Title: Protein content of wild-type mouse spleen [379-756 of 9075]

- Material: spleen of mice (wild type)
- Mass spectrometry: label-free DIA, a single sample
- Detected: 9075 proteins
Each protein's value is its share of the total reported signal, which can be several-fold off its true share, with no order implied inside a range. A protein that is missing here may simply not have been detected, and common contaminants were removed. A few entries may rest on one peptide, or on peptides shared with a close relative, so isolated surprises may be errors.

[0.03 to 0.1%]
Aars1 [Q8BGQ7]; Actn1 [Q7TPR4]; Actr2 [P61161]; Actr3 [Q99JY9]; Ank1 [Q02357]; Anxa1 [P10107]; Ap1b1 [O35643]; Apeh [Q8R146]; Arf5 [P84084]; Arpc2 [Q9CVB6]; Blmh [Q8R016]; C19orf12 [Q8WUR0]; Caprin1 [Q60865]; Cct2 [P80314]; Cd47 [Q61735]; Ctsd [P18242]; Cul3 [Q9JLV5].
Cyb5a [P56395]; Ddost [O54734]; Des [P31001]; Eif2s1 [Q6ZWX6]; Eif3a [P23116]; Eif3c [Q8R1B4]; Eif3f [Q9DCH4]; Eif3g [Q9Z1D1]; Eif3k [Q9DBZ5]; Elob [P62869]; Fermt3 [Q8K1B8]; Glrx3 [Q9CQM9]; Hpx [Q91X72]; Hspa4 [Q61316]; Iars1 [Q8BU30]; Iqsec2 [Q5DU25]; Itgb1 [P09055].
Lta4h [P24527]; Lyz2 [P08905]; Mcm7 [Q61881]; Metap2 [O08663]; Myh14 [Q6URW6]; Pgam1 [Q9DBJ1]; Pgls [Q9CQ60]; Pkm [P52480]; Prpf19 [Q99KP6]; Psap [Q61207]; Psma4 [Q9R1P0]; Psmb6 [Q60692]; Psmd1 [Q3TXS7]; Psmd11 [Q8BG32]; Psmd13 [Q9WVJ2]; Ptbp1 [P17225]; Rpl29 [P47915].
Rpl9 [P51410]; Rpn1 [Q91YQ5]; Rps24 [P62849]; Rtcb [Q99LF4]; Ruvbl2 [Q9WTM5]; Snrpa1 [P57784]; Snrpd1 [P62315]; Spef2 [Q8C9J3]; Trim28 [Q62318]; Tuba3a [P05214]; Ube2d1 [P61080]; Uqcr10 [Q8R1I1]; Usp14 [Q9JMA1]; Vps35 [Q9EQH3].

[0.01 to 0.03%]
Abcb10 [Q9JI39]; Abce1 [P61222]; Abracl [Q4KML4]; Acadl [P51174]; Acly [Q91V92]; Actl6a [Q9Z2N8]; Add1 [Q9QYC0]; Adh5 [P28474]; Adh7 [Q64437]; Adk [P55264].
Adsl [P54822]; Ahsa1 [Q8BK64]; Ak2 [Q9WTP6]; Akr1b1 [P45376]; Aldh18a1 [Q9Z110]; Aldoa [P05064]; Alyref [O08583]; Anxa2 [P07356]; Anxa4 [P97429]; Apex1 [P28352].
Aprt [P08030]; Arcn1 [Q5XJY5]; Arl6ip5 [Q8R5J9]; Arpc1b [Q9WV32]; Arpc3 [Q9JM76]; Asap2 [Q7SIG6]; Asns [Q61024]; Atp1b3 [P97370]; Atp2a1 [Q8R429]; Atp5f1c [Q91VR2].
Atp5mk [Q78IK2]; Atp5po [Q9DB20]; B2m [P01887]; Blvra [Q9CY64]; Btnl10 [Q9JK39]; Cab39 [Q06138]; Cad [B2RQC6]; Cand1 [Q6ZQ38]; Capza1 [P47753]; Capza2 [P47754].
Capzb [P47757]; Casp3 [P70677]; Cbx3 [P23198]; Cd36 [Q08857]; Cdc37 [Q61081]; Cdc42 [P60766]; Ces1d [Q8VCT4]; Chil3 [O35744]; Cisd2 [Q9CQB5]; Ckb [Q04447].
Clic4 [Q9QYB1]; Clta [O08585]; Cndp2 [Q9D1A2]; Cnn3 [Q9DAW9]; Copa [Q8CIE6]; Cox4i1 [P19783]; Cpsf6 [Q6NVF9]; Csde1 [Q91W50]; Cse1l [Q9ERK4]; Csnk2a1 [Q60737].
Cstb [Q62426]; Cyb5r3 [Q9DCN2]; Cyrib [Q921M7]; Dars1 [Q922B2]; Dcps [Q9DAR7]; Dctn2 [Q99KJ8]; Ddb1 [Q3U1J4]; Ddx1 [Q91VR5]; Ddx6 [P54823]; Dld [O08749].
Dlst [Q9D2G2]; Dnaja1 [P63037]; Dnajb1 [Q9QYJ3]; Dnajc8 [Q6NZB0]; Dnm2 [P39054]; Dnmt1 [P13864]; Dpp3 [Q99KK7]; Dstn [Q9R0P5]; Dtymk [P97930]; Dync1h1 [Q9JHU4].
Eea1 [Q8BL66]; Ehd1 [Q9WVK4]; Ehd3 [Q9QXY6]; Eif3b [Q8JZQ9]; Eif3d [O70194]; Eif3e [P60229]; Eif3h [Q91WK2]; Eif3l [Q8QZY1]; Eif4a3 [Q91VC3]; Eif4e [P63073].
Eif4g1 [Q6NZJ6]; Eif4g2 [Q62448]; Eif5 [P59325]; Elavl1 [P70372]; Eloc [P83940]; Eng [Q63961]; Erh [P84089]; Etf1 [Q8BWY3]; Etfa [Q99LC5]; Ezr [P26040].
Farsb [Q9WUA2]; Fbln5 [Q9WVH9]; Fen1 [P39749]; Fga [E9PV24]; Fgb [Q8K0E8]; Fkbp4 [P30416]; Ftl1 [P29391]; Fubp1 [Q91WJ8]; Fus [P56959]; Galk1 [Q9R0N0].
Ganab [Q8BHN3]; Gart [Q64737]; Glo1 [Q9CPU0]; Gmps [Q3THK7]; Gnai2 [P08752]; Gnb2 [P62880]; Gng5 [Q80SZ7]; Gpi [P06745]; Gpx1 [P11352]; Gpx4 [O70325].
Gsn [P13020]; Gstm5 [P48774]; H2-Aa [P14434]; H2-K1 [P01901]; H3-5/H3-3a [P02301]; Hadha [Q8BMS1]; Hcfc1 [Q61191]; Hdac1 [O09106]; Hivep2 [Q3UHF7]; Hmox1 [P14901].
Hnrnpd [Q60668]; Hnrnpf [Q9Z2X1]; Hp1bp3 [Q3TEA8]; Idh1 [O88844]; Igkc [P01837]; Ilk [O55222]; Impa1 [O55023]; Ipo7 [Q9EPL8]; Jpt1 [P97825]; Khdrbs1 [Q60749].
Kif1c [O35071]; Klhl42 [Q8BFQ9]; Kpna4 [O35343]; Lap3 [Q9CPY7]; Lars1 [Q8BMJ2]; Lims1 [Q99JW4]; Lman2 [Q9DBH5]; Lrpprc [Q6PB66]; Lrrc59 [Q922Q8]; Lsm3 [P62311].
Lsm8 [Q6ZWM4]; Ltf [P08071]; Mapk1 [P63085]; Mat2b [Q99LB6]; Mbnl1 [Q9JKP5]; Mcpt2 [P15119]; Mki67 [E9PVX6]; Ms4a1 [P19437]; Mtarc2 [Q922Q1]; Mtco2 [P00405].
Mthfd1l [Q3V3R1]; Mtpn [P62774]; Napa [Q9DB05]; Nars1 [Q8BP47]; Ncapd2 [Q8K2Z4]; Ndufs4 [Q9CXZ1]; Nedd4 [P46935]; Nedd8 [P29595]; Ngp [O08692]; Nop58 [Q6DFW4].
Npepps [Q11011]; Nudt21 [Q9CQF3]; Numa1 [E9Q7G0]; Nutf2 [P61971]; Ogdh [Q60597]; Ostf1 [Q62422]; Pabpn1 [Q8CCS6]; Pacsin2 [Q9WVE8]; Pdap1 [Q3UHX2]; Pdcd6ip [Q9WU78].
Pdha1 [P35486]; Pdia4 [P08003]; Pfas [Q5SUR0]; Pfdn2 [O70591]; Pfdn6 [Q03958]; Pitrm1 [Q8K411]; Ppm1g [Q61074]; Ppox [P51175]; Ppp2r1a [Q76MZ3]; Prep [Q9QUR6].
Prkcsh [O08795]; Prpf8 [Q99PV0]; Prps2 [Q9CS42]; Psma3 [O70435]; Psma6 [Q9QUM9]; Psma7 [Q9Z2U0]; Psmb1 [O09061]; Psmb3 [Q9R1P1]; Psmb4 [P99026]; Psmc1 [P62192].
Psmc5 [P62196]; Psmd12 [Q9D8W5]; Psmd2 [Q8VDM4]; Psmd3 [P14685]; Psmd5 [Q8BJY1]; Psmd6 [Q99JI4]; Psmd7 [P26516]; Psme2 [P97372]; Psme3ip1 [Q91WE2]; Ptma [P26350].
Ptpn6 [P29351]; Rab10 [P61027]; Rab22a [P35285]; Rab5a [Q9CQD1]; Rac2 [Q05144]; Rad23b [P54728]; Raly [Q64012]; Ranbp1 [P34022]; Ranbp2 [Q9ERU9]; Rars1 [Q9D0I9].
Rbbp4 [Q60972]; Rbm25 [B2RY56]; Rbm3 [O89086]; Rcc2 [Q8BK67]; Rhog [P84096]; Rnh1 [Q91VI7]; Rpa1 [Q8VEE4]; Rpl11 [Q9CXW4]; Rpl15 [Q9CZM2]; Rpl28 [P41105].
Rpl30 [P62889]; Rpl37a [P61514]; Rps15 [P62843]; Rps26 [P62855]; Rps27 [Q6ZWU9]; Rps5 [P97461]; Rsl1d1 [Q8BVY0]; Ruvbl1 [P60122]; S100a6 [P14069]; Sae1 [Q9R1T2].
Samhd1 [Q60710]; Sar1b [Q9CQC9]; Sarnp [Q9D1J3]; Sdhb [Q9CQA3]; Selenbp2 [Q63836]; Septin2 [P42208]; Septin7 [O55131]; Serinc3 [Q9QZI9]; Serpinh1 [P19324]; Sf1 [Q64213].
Sf3a3 [Q9D554]; Sf3b1 [Q99NB9]; Sf3b6 [P59708]; Sfxn1 [Q99JR1]; Sh3bgrl [Q9JJU8]; Slc25a3 [Q8VEM8]; Slc3a2 [P10852]; Smarcc1 [P97496]; Smc3 [Q9CW03]; Snap91 [Q61548].
Snca [O55042]; Sncb [Q91ZZ3]; Snd1 [Q78PY7]; Snrnp40 [Q6PE01]; Snrnp70 [Q62376]; Snrpe [P62305]; Snx1 [Q9WV80]; Snx2 [Q9CWK8]; Snx3 [O70492]; Spcs1 [Q9D958].
Spta1 [P08032]; Sri [Q6P069]; Srrm2 [Q8BTI8]; Srsf5 [O35326]; Srsf6 [Q3TWW8]; Stat1 [P42225]; Steap3 [Q8CI59]; Strap [Q9Z1Z2]; Stt3a [P46978]; Sub1 [P11031].
Sumo1 [P63166]; Sumo2 [P61957]; Tars1 [Q9D0R2]; Tgm2 [P21981]; Tmed9 [Q99KF1]; Tmsb10 [Q6ZWY8]; Tpd52l2 [Q9CYZ2]; Trap1 [Q9CQN1]; Ttll12 [Q3UDE2]; Tufm [Q8BFR5].
Txn [P10639]; Txnl1 [Q8CDN6]; U2af1 [Q9D883]; Ubap2l [Q80X50]; Ube2d3 [P61079]; Ube2k [P61087]; Ube2t [Q9CQ37]; Ube2v1 [Q9CZY3]; Ubxn1 [Q922Y1]; Ubxn2b [Q0KL01].
Uchl5 [Q9WUP7]; Ufm1 [P61961]; Upf1 [Q9EPU0]; Uqcrb [Q9D855]; Uqcrc1 [Q9CZ13]; Uqcrfs1 [Q9CR68]; Uqcrh [P99028]; Usp5 [P56399]; Vat1 [Q62465]; Vdac3 [Q60931].
Xpo1 [Q6P5F9]; Ybx1 [P62960]; Ywhab [Q9CQV8].